# Arabidopsis thaliana At1g52370 – Large ribosomal subunit protein uL22c

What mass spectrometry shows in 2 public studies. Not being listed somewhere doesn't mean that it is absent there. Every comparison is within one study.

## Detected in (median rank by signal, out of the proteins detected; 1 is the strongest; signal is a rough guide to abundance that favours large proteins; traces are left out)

- embryo — no. 1300 of 1900 (1 study)

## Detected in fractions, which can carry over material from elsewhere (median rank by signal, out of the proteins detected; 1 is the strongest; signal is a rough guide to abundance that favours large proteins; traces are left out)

- seed, monosomes — no. 610 of 6300 (1 study)

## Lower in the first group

- seeds of Arabidopsis thaliana accession Cvi-0 vs seeds of Arabidopsis thaliana accession Col-0 | Cvi-0 vs Col-0, imbibed seeds, monosomal fraction | 6x (n=3)